Title: Staphylococcus aureus DNA primase (dnaG)

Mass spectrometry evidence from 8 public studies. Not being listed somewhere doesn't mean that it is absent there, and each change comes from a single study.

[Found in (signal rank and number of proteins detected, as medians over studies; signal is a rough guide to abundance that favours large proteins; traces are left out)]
* cultured cells: rank 1100 of 1600 (5 studies, 620 to 1200)

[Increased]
* Staphylococcus aureus strain BPH2760 cultured cells; pooled human serum (2 h) vs RPMI 1640 medium (2 h): 2.4-fold (n=6)
* Staphylococcus aureus USA300 Lac (JE2) cells; 6 µM L15 (5 h) vs DMSO: 2.6-fold (n=4)
* Staphylococcus aureus USA300 JE2 cultures in BHI broth; cefazolin (16 µg/mL) vs untreated: 2.1-fold (n=3)
* Staphylococcus aureus JE2 (MRSA) cultures grown on agar; growth in milk vs growth on BHI: 2.3-fold (n=5)
* Staphylococcus aureus JE2 (MRSA) cultures grown on agar; growth in milk vs growth on bovine serum: 2.7-fold (n=5)